## Yersinia pestis Glutamine--fructose-6-phosphate aminotransferase [isomerizing] (glmS)

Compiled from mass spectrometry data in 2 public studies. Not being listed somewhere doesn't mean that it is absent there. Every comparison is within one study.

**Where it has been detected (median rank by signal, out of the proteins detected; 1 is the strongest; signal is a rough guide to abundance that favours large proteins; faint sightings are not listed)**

- cultured cells — #150 of 1600 (1 study)
- flea proventriculus (Yersinia pestis with Xenopsylla cheopis) — #150 of 1300 (1 study)

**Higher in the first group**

- hdfR deletion vs wild type, grown at 37 °C — Yersinia pestis KIM10+ grown in LB broth at 37 °C to mid-exponential phase — 1.6x (n=5)